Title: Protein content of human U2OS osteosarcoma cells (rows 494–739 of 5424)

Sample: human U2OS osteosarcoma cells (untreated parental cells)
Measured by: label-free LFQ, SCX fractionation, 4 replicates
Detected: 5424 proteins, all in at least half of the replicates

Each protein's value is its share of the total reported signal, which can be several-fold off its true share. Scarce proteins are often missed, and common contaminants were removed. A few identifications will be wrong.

rank	gene	accession	name	abundance (%)
494	SMARCA5	O60264	SWI/SNF-related matrix-associated actin-dependent regulator of chromatin subfamily A member 5	0.031
495	BCAP31	P51572	B-cell receptor-associated protein 31	0.031
496	CLTA	P09496	Clathrin light chain A	0.031
497	PSMA4	P25789	Proteasome subunit alpha type-4	0.031
498	RPS10/RPS10P5	P46783	Small ribosomal subunit protein eS10	0.031
499	RALY	Q9UKM9	RNA-binding protein Raly	0.031
500	ACO2	Q99798	Aconitate hydratase, mitochondrial	0.031
501	MCM5	P33992	DNA replication licensing factor MCM5	0.031
502	GFPT1	Q06210	Glutamine--fructose-6-phosphate aminotransferase [isomerizing] 1	0.031
503	CALU	O43852	Calumenin	0.031
504	CAPNS1	P04632	Calpain small subunit 1	0.031
505	SOD1	P00441	Superoxide dismutase [Cu-Zn]	0.031
506	RBP1	P09455	Retinol-binding protein 1	0.031
507	U2AF2	P26368	Splicing factor U2AF 65 kDa subunit	0.031
508	UQCRC2	P22695	Cytochrome b-c1 complex subunit 2, mitochondrial	0.03
509	CFL2	Q9Y281	Cofilin-2	0.03
510	VTA1	Q9NP79	Vacuolar protein sorting-associated protein VTA1 homolog	0.03
511	RUVBL1	Q9Y265	RuvB-like 1	0.03
512	MAPK1	P28482	Mitogen-activated protein kinase 1	0.03
513	PRDX5	P30044	Peroxiredoxin-5, mitochondrial	0.03
514	C1QBP	Q07021	Complement component 1 Q subcomponent-binding protein, mitochondrial	0.03
515	TPT1	P13693	Translationally-controlled tumor protein	0.03
516	ABCF1	Q8NE71	ATP-binding cassette sub-family F member 1	0.03
517	LTA4H	P09960	Leukotriene A-4 hydrolase	0.03
518	MYL6B	P14649	Myosin light chain 6B	0.03
519	PSMD12	O00232	26S proteasome non-ATPase regulatory subunit 12	0.03
520	WBP11	Q9Y2W2	WW domain-binding protein 11	0.029
521	TALDO1	P37837	Transaldolase	0.029
522	RPL34	P49207	Large ribosomal subunit protein eL34	0.029
523	DNAJC7	Q99615	DnaJ homolog subfamily C member 7	0.029
524	NOP58	Q9Y2X3	Nucleolar protein 58	0.029
525	WDR1	O75083	WD repeat-containing protein 1	0.029
526	TWF1	Q12792	Twinfilin-1	0.029
527	G3BP1	Q13283	Ras GTPase-activating protein-binding protein 1	0.029
528	NAT10	Q9H0A0	RNA cytidine acetyltransferase	0.029
529	GART	P22102	Trifunctional purine biosynthetic protein adenosine-3	0.029
530	SUPT16H	Q9Y5B9	FACT complex subunit SPT16	0.029
531	MAP1B	P46821	Microtubule-associated protein 1B	0.029
532	PSMD13	Q9UNM6	26S proteasome non-ATPase regulatory subunit 13	0.028
533	WDHD1	O75717	WD repeat and HMG-box DNA-binding protein 1	0.028
534	PITPNB	P48739	Phosphatidylinositol transfer protein beta isoform	0.028
535	HNRNPAB	Q99729	Heterogeneous nuclear ribonucleoprotein A/B	0.028
536	ATP2A2	P16615	Sarcoplasmic/endoplasmic reticulum calcium ATPase 2	0.028
537	NCAPD2	Q15021	Condensin complex subunit 1	0.028
538	ETFA	P13804	Electron transfer flavoprotein subunit alpha, mitochondrial	0.028
539	RPS27	P42677	Small ribosomal subunit protein eS27	0.028
540	FXR1	P51114	RNA-binding protein FXR1	0.028
541	UBE2I	P63279	SUMO-conjugating enzyme UBC9	0.028
542	ALDH18A1	P54886	Delta-1-pyrroline-5-carboxylate synthase	0.028
543	PSMA3	P25788	Proteasome subunit alpha type-3	0.028
544	PRPF19	Q9UMS4	Pre-mRNA-processing factor 19	0.028
545	JPT2	Q9H910	Jupiter microtubule associated homolog 2	0.028
546	DNAJC9	Q8WXX5	DnaJ homolog subfamily C member 9	0.028
547	EWSR1	Q01844	RNA-binding protein EWS	0.028
548	CKAP5	Q14008	Cytoskeleton-associated protein 5	0.028
549	SRP68	Q9UHB9	Signal recognition particle subunit SRP68	0.028
550	GSTO1	P78417	Glutathione S-transferase omega-1	0.028
551	VPS35	Q96QK1	Vacuolar protein sorting-associated protein 35	0.028
552	CAPN2	P17655	Calpain-2 catalytic subunit	0.028
553	EIF3G	O75821	Eukaryotic translation initiation factor 3 subunit G	0.028
554	PTGES3	Q15185	Prostaglandin E synthase 3	0.028
555	PRDX2	P32119	Peroxiredoxin-2	0.027
556	GLS	O94925	Glutaminase kidney isoform, mitochondrial	0.027
557	BZW1	Q7L1Q6	eIF5-mimic protein 2	0.027
558	HNRNPA0	Q13151	Heterogeneous nuclear ribonucleoprotein A0	0.027
559	EDF1	O60869	Endothelial differentiation-related factor 1	0.027
560	SARNP	P82979	SAP domain-containing ribonucleoprotein	0.027
561	DDX39B	Q13838	Spliceosome RNA helicase DDX39B	0.027
562	NOP56	O00567	Nucleolar protein 56	0.027
563	USP7	Q93009	Ubiquitin carboxyl-terminal hydrolase 7	0.027
564	CDV3	Q9UKY7	Protein CDV3 homolog	0.027
565	THRAP3	Q9Y2W1	Thyroid hormone receptor-associated protein 3	0.027
566	TXNRD1	Q16881	Thioredoxin reductase 1, cytoplasmic	0.027
567	MACROH2A1	O75367	Core histone macro-H2A.1	0.027
568	RPS28	P62857	Small ribosomal subunit protein eS28	0.027
569	AGPS	O00116	Alkyldihydroxyacetonephosphate synthase, peroxisomal	0.027
570	TP53BP1	Q12888	TP53-binding protein 1	0.026
571	RPL10	P27635	Large ribosomal subunit protein uL16	0.026
572	SLC1A5	Q15758	Neutral amino acid transporter B(0)	0.026
573	RAB7A	P51149	Ras-related protein Rab-7a	0.026
574	GLO1	Q04760	Lactoylglutathione lyase	0.026
575	DYNC1I2	Q13409	Cytoplasmic dynein 1 intermediate chain 2	0.026
576	RCC1	P18754	Regulator of chromosome condensation	0.026
577	DNAJA1	P31689	DnaJ homolog subfamily A member 1	0.026
578	OLA1	Q9NTK5	Obg-like ATPase 1	0.026
579	PAFAH1B3	Q15102	Platelet-activating factor acetylhydrolase IB subunit alpha1	0.026
580	UBA2	Q9UBT2	SUMO-activating enzyme subunit 2	0.026
581	DCTN2	Q13561	Dynactin subunit 2	0.026
582	ABCE1	P61221	ATP-binding cassette sub-family E member 1	0.026
583	BUB3	O43684	Mitotic checkpoint protein BUB3	0.026
584	SLC25A6	P12236	ADP/ATP translocase 3	0.026
585	IPO4	Q8TEX9	Importin-4	0.026
586	SLTM	Q9NWH9	SAFB-like transcription modulator	0.026
587	CDC42	P60953	Cell division control protein 42 homolog	0.026
588	NUP93	Q8N1F7	Nuclear pore complex protein Nup93	0.025
589	UGGT1	Q9NYU2	UDP-glucose:glycoprotein glucosyltransferase 1	0.025
590	GLUD1/GLUD2	P00367	Glutamate dehydrogenase 1, mitochondrial	0.025
591	EIF3M	Q7L2H7	Eukaryotic translation initiation factor 3 subunit M	0.025
592	MRPL12	P52815	Large ribosomal subunit protein bL12m	0.025
593	PFDN1	O60925	Prefoldin subunit 1	0.025
594	SFXN1	Q9H9B4	Sideroflexin-1	0.025
595	TXNDC5	Q8NBS9	Thioredoxin domain-containing protein 5	0.025
596	HSD17B10	Q99714	3-hydroxyacyl-CoA dehydrogenase type-2	0.025
597	DNAJB1	P25685	DnaJ homolog subfamily B member 1	0.025
598	HARS1	P12081	Histidine--tRNA ligase, cytoplasmic	0.025
599	CBX1	P83916	Chromobox protein homolog 1	0.025
600	SUGP2	Q8IX01	SURP and G-patch domain-containing protein 2	0.025
601	RPL14	P50914	Large ribosomal subunit protein eL14	0.025
602	TXLNA	P40222	Alpha-taxilin	0.025
603	SF1	Q15637	Splicing factor 1	0.025
604	RAB5C	P51148	Ras-related protein Rab-5C	0.025
605	CORO1C	Q9ULV4	Coronin-1C	0.025
606	EIF3D	O15371	Eukaryotic translation initiation factor 3 subunit D	0.025
607	RPL21	P46778	Large ribosomal subunit protein eL21	0.025
608	LRRFIP1	Q32MZ4	Leucine-rich repeat flightless-interacting protein 1	0.024
609	SLC25A3	Q00325	Solute carrier family 25 member 3	0.024
610	COPB2	P35606	Coatomer subunit beta'	0.024
611	PDCD11	Q14690	Protein RRP5 homolog	0.024
612	UBAP2L	Q14157	Ubiquitin-associated protein 2-like	0.024
613	CNBP	P62633	CCHC-type zinc finger nucleic acid binding protein	0.024
614	TXN	P10599	Thioredoxin	0.024
615	RNH1	P13489	Ribonuclease inhibitor	0.024
616	EIF3I	Q13347	Eukaryotic translation initiation factor 3 subunit I	0.024
617	SRRM2	Q9UQ35	Serine/arginine repetitive matrix protein 2	0.024
618	DDX18	Q9NVP1	ATP-dependent RNA helicase DDX18	0.024
619	LSM5	Q9Y4Y9	U6 snRNA-associated Sm-like protein LSm5	0.024
620	AFG3L2	Q9Y4W6	Mitochondrial inner membrane m-AAA protease component AFG3L2	0.024
621	GLRX3	O76003	Glutaredoxin-3	0.024
622	PFDN5	Q99471	Prefoldin subunit 5	0.024
623	SUMO2	P61956	Small ubiquitin-related modifier 2	0.024
624	CYB5R3	P00387	NADH-cytochrome b5 reductase 3	0.023
625	ZFR	Q96KR1	Zinc finger RNA-binding protein	0.023
626	SRSF5	Q13243	Serine/arginine-rich splicing factor 5	0.023
627	NARS1	O43776	Asparagine--tRNA ligase, cytoplasmic	0.023
628	YTHDF3	Q7Z739	YTH domain-containing family protein 3	0.023
629	PABPN1	Q86U42	Polyadenylate-binding protein 2	0.023
630	STAT1	P42224	Signal transducer and activator of transcription 1-alpha/beta	0.023
631	HEATR1	Q9H583	HEAT repeat-containing protein 1	0.023
632	SBDS	Q9Y3A5	Ribosome maturation protein SBDS	0.023
633	DLAT	P10515	Dihydrolipoyllysine-residue acetyltransferase component of pyruvate dehydrogenase complex, mitochondrial	0.023
634	COTL1	Q14019	Coactosin-like protein	0.023
635	COPB1	P53618	Coatomer subunit beta	0.023
636	PSME3	P61289	Proteasome activator complex subunit 3	0.023
637	CRYAB	P02511	Alpha-crystallin B chain	0.023
638	PSMB7	Q99436	Proteasome subunit beta type-7	0.023
639	NHERF1	O14745	Na(+)/H(+) exchange regulatory cofactor NHE-RF1	0.023
640	SNRNP70	P08621	U1 small nuclear ribonucleoprotein 70 kDa	0.023
641	PRMT5	O14744	Protein arginine N-methyltransferase 5	0.023
642	ACADVL	P49748	Very long-chain specific acyl-CoA dehydrogenase, mitochondrial	0.023
643	SPAG9	O60271	C-Jun-amino-terminal kinase-interacting protein 4	0.023
644	IGF2BP2	Q9Y6M1	Insulin-like growth factor 2 mRNA-binding protein 2	0.023
645	RBM14	Q96PK6	RNA-binding protein 14	0.023
646	RPL18A	Q02543	Large ribosomal subunit protein eL20	0.023
647	RHOA	P61586	Transforming protein RhoA	0.023
648	DDX47	Q9H0S4	Probable ATP-dependent RNA helicase DDX47	0.023
649	LUC7L2/FMC1	Q9Y383	Putative RNA-binding protein Luc7-like 2	0.022
650	PSME2	Q9UL46	Proteasome activator complex subunit 2	0.022
651	AP2A1	O95782	AP-2 complex subunit alpha-1	0.022
652	SRPRB	Q9Y5M8	Signal recognition particle receptor subunit beta	0.022
653	RPLP1	P05386	Large ribosomal subunit protein P1	0.022
654	RPL30	P62888	Large ribosomal subunit protein eL30	0.022
655	TARDBP	Q13148	TAR DNA-binding protein 43	0.022
656	MTREX	P42285	Exosome RNA helicase MTR4	0.022
657	DDOST	P39656	Dolichyl-diphosphooligosaccharide--protein glycosyltransferase 48 kDa subunit	0.022
658	CYRIB	Q9NUQ9	CYFIP-related Rac1 interactor B	0.022
659	ETFB	P38117	Electron transfer flavoprotein subunit beta	0.022
660	PALLD	Q8WX93	Palladin	0.022
661	RAB10	P61026	Ras-related protein Rab-10	0.022
662	VDAC3	Q9Y277	Non-selective voltage-gated ion channel VDAC3	0.022
663	RNF213	Q63HN8	E3 ubiquitin-protein ligase RNF213	0.022
664	DKC1	O60832	H/ACA ribonucleoprotein complex subunit DKC1	0.022
665	SNW1	Q13573	SNW domain-containing protein 1	0.022
666	DNMT1	P26358	DNA (cytosine-5)-methyltransferase 1	0.022
667	MAGOHB	Q96A72	Protein mago nashi homolog 2	0.022
668	TNPO1	Q92973	Transportin-1	0.022
669	APMAP	Q9HDC9	Adipocyte plasma membrane-associated protein	0.022
670	EEF1A2	Q05639	Elongation factor 1-alpha 2	0.022
671	PEA15	Q15121	Astrocytic phosphoprotein PEA-15	0.022
672	SEPTIN7	Q16181	Septin-7	0.022
673	PSMB1	P20618	Proteasome subunit beta type-1	0.022
674	ATP5PD	O75947	ATP synthase peripheral stalk subunit d, mitochondrial	0.022
675	SARS1	P49591	Serine--tRNA ligase, cytoplasmic	0.022
676	RRM2	P31350	Ribonucleoside-diphosphate reductase subunit M2	0.021
677	SKP1	P63208	S-phase kinase-associated protein 1	0.021
678	NPC2	P61916	NPC intracellular cholesterol transporter 2	0.021
679	UBE2L3	P68036	Ubiquitin-conjugating enzyme E2 L3	0.021
680	HMGB2	P26583	High mobility group protein B2	0.021
681	TOMM20	Q15388	Mitochondrial import receptor subunit TOM20 homolog	0.021
682	MT-CO2	P00403	Cytochrome c oxidase subunit 2	0.021
683	FERMT2	Q96AC1	Fermitin family homolog 2	0.021
684	RPL35	P42766	Large ribosomal subunit protein uL29	0.021
685	RPL24	P83731	Large ribosomal subunit protein eL24	0.021
686	MDC1	Q14676	Mediator of DNA damage checkpoint protein 1	0.021
687	IDH1	O75874	Isocitrate dehydrogenase [NADP] cytoplasmic	0.021
688	MYH14	Q7Z406	Myosin-14	0.021
689	BZW2	Q9Y6E2	eIF5-mimic protein 1	0.021
690	CNN2	Q99439	Calponin-2	0.021
691	ARF4	P18085	ADP-ribosylation factor 4	0.021
692	COPG1	Q9Y678	Coatomer subunit gamma-1	0.021
693	PYGB	P11216	Glycogen phosphorylase, brain form	0.021
694	NCAPH	Q15003	Condensin complex subunit 2	0.021
695	RRM1	P23921	Ribonucleoside-diphosphate reductase large subunit	0.021
696	EIF1	P41567	Eukaryotic translation initiation factor 1	0.021
697	PFKP	Q01813	ATP-dependent 6-phosphofructokinase, platelet type	0.021
698	DAD1	P61803	Dolichyl-diphosphooligosaccharide--protein glycosyltransferase subunit DAD1	0.021
699	PDXK	O00764	Pyridoxal kinase	0.021
700	HSD17B4	P51659	Peroxisomal multifunctional enzyme type 2	0.021
701	GFUS	Q13630	GDP-L-fucose synthase	0.021
702	ADSL	P30566	Adenylosuccinate lyase	0.021
703	ETF1	P62495	Eukaryotic peptide chain release factor subunit 1	0.02
704	SEPTIN11	Q9NVA2	Septin-11	0.02
705	RRP12	Q5JTH9	RRP12-like protein	0.02
706	ARPC2	O15144	Actin-related protein 2/3 complex subunit 2	0.02
707	EIF2A	Q9BY44	Eukaryotic translation initiation factor 2A	0.02
708	SNU13	P55769	NHP2-like protein 1	0.02
709	NNT	Q13423	NAD(P) transhydrogenase, mitochondrial	0.02
710	SON	P18583	Protein SON	0.02
711	PLS3	P13797	Plastin-3	0.02
712	PDAP1	Q13442	28 kDa heat- and acid-stable phosphoprotein	0.02
713	ALCAM	Q13740	CD166 antigen	0.02
714	SEC61A1	P61619	Protein transport protein Sec61 subunit alpha isoform 1	0.02
715	NNMT	P40261	Nicotinamide N-methyltransferase	0.02
716	CTNNB1	P35222	Catenin beta-1	0.02
717	UBR4	Q5T4S7	E3 ubiquitin-protein ligase UBR4	0.02
718	SEC13	P55735	Protein SEC13 homolog	0.02
719	GSPT1	P15170	Eukaryotic peptide chain release factor GTP-binding subunit ERF3A	0.02
720	DNAJA2	O60884	DnaJ homolog subfamily A member 2	0.02
721	DENR	O43583	Density-regulated protein	0.02
722	ANXA11	P50995	Annexin A11	0.02
723	LARP1	Q6PKG0	La-related protein 1	0.02
724	APEH	P13798	Acylamino-acid-releasing enzyme	0.02
725	BAG2	O95816	BAG family molecular chaperone regulator 2	0.02
726	LIMA1	Q9UHB6	LIM domain and actin-binding protein 1	0.02
727	VBP1	P61758	Prefoldin subunit 3	0.02
728	SRSF6	Q13247	Serine/arginine-rich splicing factor 6	0.02
729	SRSF9	Q13242	Serine/arginine-rich splicing factor 9	0.02
730	ACTR3	P61158	Actin-related protein 3	0.02
731	PELP1	Q8IZL8	Proline-, glutamic acid- and leucine-rich protein 1	0.02
732	SNX3	O60493	Sorting nexin-3	0.02
733	PYCR1	P32322	Pyrroline-5-carboxylate reductase 1, mitochondrial	0.02
734	SEC22B	O75396	Vesicle-trafficking protein SEC22b	0.02
735	PSMD4	P55036	26S proteasome non-ATPase regulatory subunit 4	0.02
736	PABPC4	Q13310	Polyadenylate-binding protein 4	0.02
737	VAT1	Q99536	Synaptic vesicle membrane protein VAT-1 homolog	0.02
738	EML4	Q9HC35	Echinoderm microtubule-associated protein-like 4	0.019
739	RAC1/RAC3/RAC2	P63000	Ras-related C3 botulinum toxin substrate 1	0.019